== Protein content of isolated mitochondria from Saccharomyces cerevisiae strains [1-211 of 845] ==

Mitochondria were purified from baker's yeast cells of a wild-type strain and of mutant strains used to study how mitochondrial DNA copy number is controlled. The work centres on Mrx6, a Pet20-domain protein that works with its partner Mam33 and binds the substrate-recognition domain of Pim1, the mitochondrial Lon protease. Loss of Mrx6 raises mtDNA copy number. Here the strains are pooled to describe what the organelle preparation contains.

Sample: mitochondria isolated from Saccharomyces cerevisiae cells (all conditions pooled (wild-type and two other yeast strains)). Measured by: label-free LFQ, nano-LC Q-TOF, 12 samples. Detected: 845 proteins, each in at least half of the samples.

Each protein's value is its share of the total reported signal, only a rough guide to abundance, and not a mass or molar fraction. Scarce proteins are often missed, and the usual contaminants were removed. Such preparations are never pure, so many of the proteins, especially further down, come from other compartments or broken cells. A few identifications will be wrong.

1. ALD4 (Potassium-activated aldehyde dehydrogenase, mitochondrial) [P46367] — 7%, annotated in: mitochondrion
2. ATP2 (ATP synthase subunit beta, mitochondrial) [P00830] — 4.6%, annotated in: mitochondrion
3. POR1 (Non-selective voltage-gated ion channel 1) [P04840] — 3.9%, annotated in: mitochondrion
4. ACO1 (Aconitate hydratase, mitochondrial) [P19414] — 3.6%, annotated in: mitochondrion and cytoplasm
5. ATP1 (ATP synthase subunit alpha, mitochondrial) [P07251] — 3.5%, annotated in: mitochondrion
6. ILV5 (Ketol-acid reductoisomerase, mitochondrial) [P06168] — 3.1%, annotated in: mitochondrion
7. HSP60 (Heat shock protein 60, mitochondrial) [P19882] — 2.8%, annotated in: mitochondrion
8. SSC1 (Import motor subunit, mitochondrial) [P0CS90] — 2.7%, annotated in: mitochondrion
9. CIT1 (Citrate synthase, mitochondrial) [P00890] — 1.8%, annotated in: mitochondrion
10. PET9 (ADP,ATP carrier protein 2) [P18239] — 1.6%, annotated in: mitochondrion
11. MDH1 (Malate dehydrogenase, mitochondrial) [P17505] — 1.6%, annotated in: mitochondrion
12. QCR2 (Cytochrome b-c1 complex subunit 2, mitochondrial) [P07257] — 1.6%, annotated in: mitochondrion
13. GUT2 (Glycerol-3-phosphate dehydrogenase, mitochondrial) [P32191] — 1.5%, annotated in: mitochondrion
14. KGD1 (2-oxoglutarate dehydrogenase, mitochondrial) [P20967] — 1.5%, annotated in: mitochondrion
15. COR1 (Cytochrome b-c1 complex subunit 1, mitochondrial) [P07256] — 1.4%, annotated in: mitochondrion
16. MIR1 (Mitochondrial phosphate carrier protein) [P23641] — 1.3%, annotated in: mitochondrion
17. CYB2 (L-lactate dehydrogenase (cytochrome)) [P00175] — 1.3%, annotated in: mitochondrion
18. OM45 (Mitochondrial outer membrane protein OM45) [P16547] — 1.2%, annotated in: mitochondrion
19. ACH1 (Acetyl-CoA hydrolase) [P32316] — 1.1%, annotated in: cytoplasm
20. LEU4 (2-isopropylmalate synthase) [P06208] — 1.1%, annotated in: cytoplasm and mitochondrion
21. SDH1 (Succinate dehydrogenase [ubiquinone] flavoprotein subunit, mitochondrial) [Q00711] — 1%, annotated in: mitochondrion
22. LPD1 (Dihydrolipoyl dehydrogenase, mitochondrial) [P09624] — 0.98%, annotated in: mitochondrion
23. ILV3 (Dihydroxy-acid dehydratase, mitochondrial) [P39522] — 0.94%, annotated in: mitochondrion
24. IDH1 (Isocitrate dehydrogenase [NAD] subunit 1, mitochondrial) [P28834] — 0.89%, annotated in: mitochondrion
25. FUM1 (Fumarate hydratase, mitochondrial) [P08417] — 0.85%, annotated in: mitochondrion and cytoplasm
26. LSC2 (Succinate--CoA ligase [ADP-forming] subunit beta, mitochondrial) [P53312] — 0.84%, annotated in: mitochondrion
27. MMF1 (Protein MMF1, mitochondrial) [P40185] — 0.78%, annotated in: mitochondrion
28. ATP3 (ATP synthase subunit gamma, mitochondrial) [P38077] — 0.78%, annotated in: mitochondrion
29. ILV2 (Acetolactate synthase catalytic subunit, mitochondrial) [P07342] — 0.77%, annotated in: mitochondrion
30. BAT1 (Branched-chain-amino-acid aminotransferase, mitochondrial) [P38891] — 0.76%, annotated in: mitochondrion
31. TUF1 (Elongation factor Tu, mitochondrial) [P02992] — 0.74%, annotated in: mitochondrion
32. PDB1 (Pyruvate dehydrogenase E1 component subunit beta, mitochondrial) [P32473] — 0.73%, annotated in: mitochondrion
33. KGD2 (Dihydrolipoyllysine-residue succinyltransferase component of 2-oxoglutarate dehydrogenase complex, mitochondrial) [P19262] — 0.72%, annotated in: mitochondrion
34. LSC1 (Succinate--CoA ligase [ADP-forming] subunit alpha, mitochondrial) [P53598] — 0.71%, annotated in: mitochondrion
35. COX4 (Cytochrome c oxidase subunit 4, mitochondrial) [P04037] — 0.67%, annotated in: mitochondrion
36. HSP10 (10 kDa heat shock protein, mitochondrial) [P38910] — 0.64%, annotated in: mitochondrion
37. SOD2 (Superoxide dismutase [Mn], mitochondrial) [P00447] — 0.61%, annotated in: mitochondrion
38. IDH2 (Isocitrate dehydrogenase [NAD] subunit 2, mitochondrial) [P28241] — 0.6%, annotated in: mitochondrion
39. DLD1 (D-lactate dehydrogenase [cytochrome] 1, mitochondrial) [P32891] — 0.56%, annotated in: mitochondrion
40. RIP1 (Cytochrome b-c1 complex subunit Rieske, mitochondrial) [P08067] — 0.55%, annotated in: mitochondrion
41. PDA1 (Pyruvate dehydrogenase E1 component subunit alpha, mitochondrial) [P16387] — 0.54%, annotated in: mitochondrion
42. NDI1 (Rotenone-insensitive NADH-ubiquinone oxidoreductase, mitochondrial) [P32340] — 0.54%, annotated in: mitochondrion
43. IDP1 (Isocitrate dehydrogenase [NADP], mitochondrial) [P21954] — 0.53%, annotated in: mitochondrion
44. TOM40 (Mitochondrial import receptor subunit TOM40) [P23644] — 0.53%, annotated in: mitochondrion
45. ATP5 (ATP synthase subunit 5, mitochondrial) [P09457] — 0.53%, annotated in: mitochondrion
46. QCR7 (Cytochrome b-c1 complex subunit 7, mitochondrial) [P00128] — 0.52%, annotated in: mitochondrion
47. YHB1 (Flavohemoprotein) [P39676] — 0.51%, annotated in: cytoplasm
48. ATP7 (ATP synthase subunit d, mitochondrial) [P30902] — 0.46%, annotated in: mitochondrion
49. ATP4 (ATP synthase subunit 4, mitochondrial) [P05626] — 0.46%, annotated in: mitochondrion
50. NDE1 (External NADH-ubiquinone oxidoreductase 1, mitochondrial) [P40215] — 0.44%, annotated in: mitochondrion
51. MIC60 (MICOS complex subunit MIC60) [P36112] — 0.44%, annotated in: mitochondrion
52. LSP1 (Sphingolipid long chain base-responsive protein LSP1) [Q12230] — 0.43%, annotated in: cytoplasm and cell cortex
53. CYT1 (Cytochrome c1, heme protein, mitochondrial) [P07143] — 0.43%, annotated in: mitochondrion
54. CYC1 (Cytochrome c isoform 1) [P00044] — 0.41%, annotated in: mitochondrion
55. COX6 (Cytochrome c oxidase subunit 6, mitochondrial) [P00427] — 0.41%, annotated in: mitochondrion
56. ATP16 (ATP synthase subunit delta, mitochondrial) [Q12165] — 0.41%, annotated in: mitochondrion
57. SHM1 (Serine hydroxymethyltransferase, mitochondrial) [P37292] — 0.41%, annotated in: mitochondrion
58. LAT1 (Dihydrolipoyllysine-residue acetyltransferase component of pyruvate dehydrogenase complex, mitochondrial) [P12695] — 0.4%, annotated in: mitochondrion
59. SDH2 (Succinate dehydrogenase [ubiquinone] iron-sulfur subunit, mitochondrial) [P21801] — 0.38%, annotated in: mitochondrion
60. PRX1 (Peroxiredoxin PRX1, mitochondrial) [P34227] — 0.38%, annotated in: mitochondrion
61. COX12 (Cytochrome c oxidase subunit 12, mitochondrial) [Q01519] — 0.35%, annotated in: mitochondrion
62. SFC1 (Succinate/fumarate mitochondrial transporter) [P33303] — 0.35%, annotated in: mitochondrion
63. PDH1 (Probable 2-methylcitrate dehydratase) [Q12428] — 0.32%
64. ILV6 (Acetolactate synthase small subunit, mitochondrial) [P25605] — 0.32%, annotated in: mitochondrion
65. MCR1 (NADH-cytochrome b5 reductase 2) [P36060] — 0.32%, annotated in: mitochondrion
66. COX2 (Cytochrome c oxidase subunit 2) [P00410] — 0.32%, annotated in: mitochondrion
67. COX5A (Cytochrome c oxidase subunit 5A, mitochondrial) [P00424] — 0.31%, annotated in: mitochondrion
68. PIL1 (Sphingolipid long chain base-responsive protein PIL1) [P53252] — 0.31%, annotated in: lipid droplet
69. TOM70 (Mitochondrial import receptor subunit TOM70) [P07213] — 0.3%, annotated in: mitochondrion
70. ADH3 (Alcohol dehydrogenase 3, mitochondrial) [P07246] — 0.3%, annotated in: mitochondrion
71. HSP78 (Heat shock protein 78, mitochondrial) [P33416] — 0.29%, annotated in: mitochondrion
72. CPR3 (Peptidyl-prolyl cis-trans isomerase C, mitochondrial) [P25719] — 0.27%, annotated in: mitochondrion
73. PUT2 (Delta-1-pyrroline-5-carboxylate dehydrogenase, mitochondrial) [P07275] — 0.25%, annotated in: mitochondrion
74. CCP1 (Cytochrome c peroxidase, mitochondrial) [P00431] — 0.25%, annotated in: mitochondrion
75. ICL2 (Mitochondrial 2-methylisocitrate lyase ICL2) [Q12031] — 0.25%, annotated in: mitochondrion
76. TIM10 (Mitochondrial import inner membrane translocase subunit TIM10) [P87108] — 0.24%, annotated in: mitochondrion
77. PHB1 (Prohibitin-1) [P40961] — 0.24%, annotated in: mitochondrion
78. CAT2 (Carnitine O-acetyltransferase, mitochondrial) [P32796] — 0.23%, annotated in: mitochondrion and peroxisome
79. OM14 (Mitochondrial outer membrane protein OM14) [P38325] — 0.22%, annotated in: mitochondrion
80. ETR1 (Enoyl-[acyl-carrier-protein] reductase, mitochondrial) [P38071] — 0.22%, annotated in: mitochondrion
81. ILV1 (Threonine dehydratase, mitochondrial) [P00927] — 0.22%, annotated in: mitochondrion
82. ATP14 (ATP synthase subunit H, mitochondrial) [Q12349] — 0.22%, annotated in: mitochondrion
83. ALT1 (Alanine aminotransferase, mitochondrial) [P52893] — 0.21%, annotated in: mitochondrion
84. MAM33 (Mitochondrial acidic protein MAM33) [P40513] — 0.21%, annotated in: mitochondrion
85. CIR2 (Probable electron transfer flavoprotein-ubiquinone oxidoreductase, mitochondrial) [Q08822] — 0.19%, annotated in: mitochondrion
86. AIM17 (Probable oxidoreductase AIM17) [P23180] — 0.18%, annotated in: mitochondrion
87. COX13 (Cytochrome c oxidase subunit 13, mitochondrial) [P32799] — 0.18%, annotated in: mitochondrion
88. ALO1 (D-arabinono-1,4-lactone oxidase) [P54783] — 0.18%, annotated in: mitochondrion
89. ODC1 (Mitochondrial 2-oxodicarboxylate carrier 1) [Q03028] — 0.17%, annotated in: mitochondrion
90. GGC1 (Mitochondrial GTP/GDP carrier protein 1) [P38988] — 0.17%, annotated in: mitochondrion
91. AIM41 (Altered inheritance of mitochondria protein 41, mitochondrial) [Q12032] — 0.17%, annotated in: mitochondrion
92. GCV2 (Glycine dehydrogenase (decarboxylating), mitochondrial) [P49095] — 0.17%, annotated in: mitochondrion
93. AAC1 (ADP,ATP carrier protein 1) [P04710] — 0.17%, annotated in: mitochondrion
94. AIM9 (Altered inheritance of mitochondria protein 9, mitochondrial) [P40053] — 0.17%, annotated in: mitochondrion
95. MPM1 (Mitochondrial peculiar membrane protein 1) [P40364] — 0.17%, annotated in: mitochondrion
96. MEF1 (Elongation factor G, mitochondrial) [P25039] — 0.17%, annotated in: mitochondrion
97. PDX1 (Pyruvate dehydrogenase complex protein X component, mitochondrial) [P16451] — 0.16%, annotated in: mitochondrion
98. ERG6 (Sterol 24-C-methyltransferase ERG6) [P25087] — 0.16%, annotated in: microsome and mitochondrion
99. MNP1 (Large ribosomal subunit protein bL12m) [P53163] — 0.16%, annotated in: mitochondrion
100. PIM1 (Lon protease homolog, mitochondrial) [P36775] — 0.16%, annotated in: mitochondrion
101. ALD5 (Aldehyde dehydrogenase 5, mitochondrial) [P40047] — 0.16%, annotated in: mitochondrion
102. DLD2 (D-2-hydroxyglutarate--pyruvate transhydrogenase DLD2) [P46681] — 0.15%, annotated in: mitochondrion
103. FOX2 (Peroxisomal hydratase-dehydrogenase-epimerase) [Q02207] — 0.15%, annotated in: peroxisome
104. ATP15 (ATP synthase subunit epsilon, mitochondrial) [P21306] — 0.15%, annotated in: mitochondrion
105. GCV1 (Aminomethyltransferase, mitochondrial) [P48015] — 0.15%, annotated in: mitochondrion
106. TIM11 (ATP synthase subunit e, mitochondrial) [P81449] — 0.15%, annotated in: mitochondrion
107. LYS12 (Homoisocitrate dehydrogenase, mitochondrial) [P40495] — 0.14%, annotated in: mitochondrion
108. MIS1 (C-1-tetrahydrofolate synthase, mitochondrial) [P09440] — 0.14%, annotated in: mitochondrion
109. RIM1 (Single-stranded DNA-binding protein RIM1, mitochondrial) [P32445] — 0.14%, annotated in: mitochondrion
110. GCV3 (Glycine cleavage system H protein, mitochondrial) [P39726] — 0.14%, annotated in: mitochondrion
111. PHB2 (Prohibitin-2) [P50085] — 0.14%, annotated in: mitochondrion
112. COQ5 (2-methoxy-6-polyprenyl-1,4-benzoquinol methylase, mitochondrial) [P49017] — 0.13%, annotated in: mitochondrion
113. PCS60 (Oxalate--CoA ligase) [P38137] — 0.13%, annotated in: peroxisome
114. TIM44 (Mitochondrial import inner membrane translocase subunit TIM44) [Q01852] — 0.13%, annotated in: mitochondrion
115. YHM2 (Citrate/oxoglutarate carrier protein) [Q04013] — 0.13%, annotated in: mitochondrion
116. TIM50 (Mitochondrial import inner membrane translocase subunit TIM50) [Q02776] — 0.13%, annotated in: mitochondrion
117. MAE1 (NAD-dependent malic enzyme, mitochondrial) [P36013] — 0.13%, annotated in: mitochondrion
118. CIT3 (Citrate synthase 3, mitochondrial) [P43635] — 0.12%, annotated in: mitochondrion
119. APE2 (Aminopeptidase 2, mitochondrial) [P32454] — 0.12%, annotated in: periplasm and cytoplasm
120. INH1 (F(1)-ATPase inhibitor IF(1), mitochondrial) [P01097] — 0.12%, annotated in: mitochondrion
121. HXT7/HXT6 (High-affinity hexose transporter HXT7) [P39004] — 0.12%, annotated in: membrane
122. MSS116 (ATP-dependent RNA helicase MSS116, mitochondrial) [P15424] — 0.12%, annotated in: mitochondrion
123. ATP20 (ATP synthase subunit g, mitochondrial) [Q12233] — 0.12%, annotated in: mitochondrion
124. PDI1 (Protein disulfide-isomerase) [P17967] — 0.11%, annotated in: endoplasmic reticulum
125. ABF2 (ARS-binding factor 2, mitochondrial) [Q02486] — 0.11%, annotated in: mitochondrion and nucleus
126. YMR31 (Alpha-ketoglutarate dehydrogenase subunit 4, mitochondrial) [P19955] — 0.11%, annotated in: mitochondrion
127. AIM45 (Probable electron transfer flavoprotein subunit alpha, mitochondrial) [Q12480] — 0.11%, annotated in: mitochondrion
128. OAC1 (Mitochondrial oxaloacetate transport protein) [P32332] — 0.11%, annotated in: mitochondrion
129. MIC10 (MICOS complex subunit MIC10) [Q96VH5] — 0.11%, annotated in: mitochondrion
130. CIR1 (Probable electron transfer flavoprotein subunit beta) [P42940] — 0.11%, annotated in: mitochondrion
131. HEM15 (Ferrochelatase, mitochondrial) [P16622] — 0.11%, annotated in: mitochondrion
132. TIM9 (Mitochondrial import inner membrane translocase subunit TIM9) [O74700] — 0.11%, annotated in: mitochondrion
133. YPR010C-A (UPF0495 protein YPR010C-A) [A5Z2X5] — 0.1%, annotated in: cytoplasm and membrane
134. MAS2 (Mitochondrial-processing peptidase subunit alpha) [P11914] — 0.1%, annotated in: mitochondrion
135. TIM23 (Mitochondrial import inner membrane translocase subunit TIM23) [P32897] — 0.1%, annotated in: mitochondrion
136. CTA1 (Peroxisomal catalase A) [P15202] — 0.1%, annotated in: peroxisome
137. MIC19 (MICOS complex subunit MIC19) [P43594] — 0.1%, annotated in: mitochondrion
138. MDH3 (Malate dehydrogenase, peroxisomal) [P32419] — 0.1%, annotated in: peroxisome
139. FAA1 (Long-chain-fatty-acid--CoA ligase 1) [P30624] — 0.1%, annotated in: lipid droplet and cell membrane
140. KAR2 (Endoplasmic reticulum chaperone BiP) [P16474] — 0.099%, annotated in: endoplasmic reticulum
141. NFS1 (Cysteine desulfurase, mitochondrial) [P25374] — 0.099%, annotated in: mitochondrion
142. MSS51 (Protein MSS51, mitochondrial) [P32335] — 0.098%, annotated in: mitochondrion
143. MDJ1 (DnaJ homolog 1, mitochondrial) [P35191] — 0.097%, annotated in: mitochondrion
144. SOD1 (Superoxide dismutase [Cu-Zn]) [P00445] — 0.097%, annotated in: cytoplasm and mitochondrion
145. TOM20 (Mitochondrial import receptor subunit TOM20) [P35180] — 0.097%, annotated in: mitochondrion
146. TOM22 (Mitochondrial import receptor subunit TOM22) [P49334] — 0.095%, annotated in: mitochondrion
147. MSC6 (Meiotic sister-chromatid recombination protein 6, mitochondrial) [Q08818] — 0.095%, annotated in: mitochondrion
148. GRX5 (Monothiol glutaredoxin-5, mitochondrial) [Q02784] — 0.094%, annotated in: mitochondrion
149. QCR10 (Cytochrome b-c1 complex subunit 10, mitochondrial) [P37299] — 0.092%, annotated in: mitochondrion
150. MSC1 (Meiotic sister chromatid recombination protein 1) [Q03104] — 0.091%
151. CYM1 (Presequence protease, mitochondrial) [P32898] — 0.09%, annotated in: mitochondrion
152. YJR085C (TMEM14 protein homolog YJR085C) [P47131] — 0.087%, annotated in: mitochondrion and membrane
153. YME2 (Mitochondrial escape protein 2) [P32843] — 0.087%, annotated in: mitochondrion
154. NFU1 (NifU-like protein, mitochondrial) [P32860] — 0.085%, annotated in: mitochondrion
155. COX1 (Cytochrome c oxidase subunit 1) [P00401] — 0.084%, annotated in: mitochondrion
156. AIM24 (Altered inheritance of mitochondria protein 24, mitochondrial) [P47127] — 0.082%, annotated in: mitochondrion
157. MGE1 (GrpE protein homolog, mitochondrial) [P38523] — 0.082%, annotated in: mitochondrion
158. YME1 (Mitochondrial inner membrane i-AAA protease supercomplex subunit YME1) [P32795] — 0.081%, annotated in: mitochondrion
159. COX7 (Cytochrome c oxidase subunit 7, mitochondrial) [P10174] — 0.081%, annotated in: mitochondrion
160. MRPL3 (Large ribosomal subunit protein mL44) [P36516] — 0.081%, annotated in: mitochondrion
161. MRP1 (Small ribosomal subunit protein mS43) [P10662] — 0.08%, annotated in: mitochondrion
162. MDM38 (Mitochondrial distribution and morphology protein 38) [Q08179] — 0.079%, annotated in: mitochondrion
163. LYS4 (Homoaconitase, mitochondrial) [P49367] — 0.079%, annotated in: mitochondrion
164. MRPL35 (Large ribosomal subunit protein mL38) [Q06678] — 0.079%, annotated in: mitochondrion
165. ACP1 (Acyl carrier protein, mitochondrial) [P32463] — 0.078%, annotated in: mitochondrion
166. MRPL1 (Large ribosomal subunit protein uL1m) [Q04599] — 0.076%, annotated in: mitochondrion
167. QCR8 (Cytochrome b-c1 complex subunit 8, mitochondrial) [P08525] — 0.076%, annotated in: mitochondrion
168. ACO2 (Homocitrate dehydratase, mitochondrial) [P39533] — 0.076%, annotated in: mitochondrion
169. ARG7 (Arginine biosynthesis bifunctional protein ArgJ, mitochondrial) [Q04728] — 0.074%, annotated in: mitochondrion
170. COX9 (Cytochrome c oxidase subunit 9, mitochondrial) [P07255] — 0.074%, annotated in: mitochondrion
171. NDE2 (External NADH-ubiquinone oxidoreductase 2, mitochondrial) [Q07500] — 0.071%, annotated in: mitochondrion
172. RSM26 (Small ribosomal subunit protein mS42) [P47141] — 0.069%, annotated in: mitochondrion
173. MRP4 (Small ribosomal subunit protein uS2m) [P32902] — 0.068%, annotated in: mitochondrion
174. POX1 (Acyl-coenzyme A oxidase) [P13711] — 0.067%, annotated in: peroxisome
175. RSM23 (Small ribosomal subunit protein mS29) [Q01163] — 0.067%, annotated in: mitochondrion
176. AGX1 (Alanine--glyoxylate aminotransferase 1) [P43567] — 0.066%
177. TOM5 (Mitochondrial import receptor subunit TOM5) [P80967] — 0.065%, annotated in: mitochondrion
178. AAT2 (Aspartate aminotransferase, cytoplasmic) [P23542] — 0.065%, annotated in: cytoplasm and peroxisome
179. HFD1 (Fatty aldehyde dehydrogenase HFD1) [Q04458] — 0.065%, annotated in: lipid droplet and mitochondrion
180. MIC26 (MICOS subunit MIC26) [P50087] — 0.063%, annotated in: mitochondrion
181. AYR1 (NADPH-dependent 1-acyldihydroxyacetone phosphate reductase) [P40471] — 0.061%, annotated in: lipid droplet and mitochondrion
182. MRP13 (Small ribosomal subunit protein mS27) [P12686] — 0.061%, annotated in: mitochondrion
183. FMP52 (Protein FMP52, mitochondrial) [P40008] — 0.061%, annotated in: mitochondrion
184. EHD3 (Small ribosomal subunit protein mS47) [P28817] — 0.06%, annotated in: mitochondrion
185. MRPL13 (Large ribosomal subunit protein mL50) [Q02204] — 0.059%, annotated in: mitochondrion
186. LEU9 (2-isopropylmalate synthase 2, mitochondrial) [Q12166] — 0.058%, annotated in: mitochondrion
187. COQ1 (Hexaprenyl pyrophosphate synthase, mitochondrial) [P18900] — 0.056%, annotated in: mitochondrion
188. DUG1 (Cys-Gly metallodipeptidase DUG1) [P43616] — 0.055%, annotated in: cytoplasm and mitochondrion
189. RDL1 (Thiosulfate:glutathione sulfurtransferase) [Q12305] — 0.055%, annotated in: mitochondrion
190. RSM25 (Small ribosomal subunit protein mS23) [P40496] — 0.054%, annotated in: mitochondrion
191. TIM8 (Mitochondrial import inner membrane translocase subunit TIM8) [P57744] — 0.054%, annotated in: mitochondrion
192. MRPL17 (Large ribosomal subunit protein mL46) [P36528] — 0.054%, annotated in: mitochondrion
193. MIC27 (MICOS complex subunit MIC27) [P50945] — 0.054%, annotated in: mitochondrion
194. PPA2 (Inorganic pyrophosphatase, mitochondrial) [P28239] — 0.054%, annotated in: mitochondrion
195. CBP3 (Protein CBP3, mitochondrial) [P21560] — 0.053%, annotated in: mitochondrion
196. YTA12 (Mitochondrial inner membrane m-AAA protease component YTA12) [P40341] — 0.053%, annotated in: mitochondrion
197. NAM9 (Small ribosomal subunit protein uS4m) [P27929] — 0.053%, annotated in: mitochondrion
198. COX26 (Cytochrome c oxidase subunit 26, mitochondrial) [Q2V2P9] — 0.053%, detected in 11 of 12, annotated in: mitochondrion
199. SSQ1 (Iron-sulfur cluster biogenesis chaperone, mitochondrial) [Q05931] — 0.052%, annotated in: mitochondrion
200. YML6 (Large ribosomal subunit protein uL4m) [P51998] — 0.052%, annotated in: mitochondrion
201. TKL1 (Transketolase 1) [P23254] — 0.052%
202. MRPS35 (Small ribosomal subunit protein mS45) [P53292] — 0.051%, annotated in: mitochondrion
203. MRPL40 (Large ribosomal subunit protein uL24m) [P36534] — 0.051%, annotated in: mitochondrion
204. SDH8 (Succinate dehydrogenase assembly factor 4, mitochondrial) [P38345] — 0.051%, annotated in: mitochondrion
205. GRX2 (Glutaredoxin-2) [P17695] — 0.05%, annotated in: cytoplasm and mitochondrion
206. SDH4 (Succinate dehydrogenase [ubiquinone] cytochrome b small subunit, mitochondrial) [P37298] — 0.05%, annotated in: mitochondrion
207. FSF1 (Sideroflexin FSF1) [Q12029] — 0.05%, annotated in: mitochondrion
208. MIC12 (MICOS complex subunit MIC12) [P38341] — 0.05%, annotated in: mitochondrion
209. MRPL8 (Large ribosomal subunit protein bL17m) [P22353] — 0.05%, annotated in: mitochondrion
210. RDL2 (Thiosulfate sulfurtransferase RDL2, mitochondrial) [Q08742] — 0.049%, annotated in: mitochondrion
211. JEN1 (Carboxylic acid transporter protein homolog) [P36035] — 0.049%, annotated in: membrane

The most abundant proteins are the ones expected in yeast mitochondria: ATP synthase subunits, the cytochrome bc1 complex, the TCA cycle enzymes from citrate synthase and aconitase through malate dehydrogenase, the chaperones Hsp60 and Ssc1, and the outer-membrane porin Por1. Enzymes of branched-chain amino acid synthesis (Ilv5, Ilv3, Ilv2, Leu4, Bat1) also rank high, reflecting the matrix location of that pathway in yeast. The aldehyde dehydrogenase Ald4 is the single most abundant protein. Values are each protein's share of the total measured signal, not absolute amounts. The 12 samples are technical repeats of a small number of mitochondrial isolations per strain, not 12 independent preparations.